# Danio rerio Synaptotagmin (syt1a) [Q5TZ27]

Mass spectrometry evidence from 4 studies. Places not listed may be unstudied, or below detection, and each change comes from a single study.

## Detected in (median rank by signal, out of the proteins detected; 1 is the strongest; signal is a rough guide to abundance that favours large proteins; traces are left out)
- telencephalon — #150 of 700 (1 study)
- eye — #310 of 2700 (1 study)
- tectum and habenula — #350 of 720 (1 study)
- atrium — #2700 of 5300 (1 study)
- larval trunk — #3500 of 5700 (1 study)

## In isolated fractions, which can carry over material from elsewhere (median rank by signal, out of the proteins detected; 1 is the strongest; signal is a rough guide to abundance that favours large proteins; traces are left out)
- retina photoreceptors, outer segments — #170 of 1000 (1 study)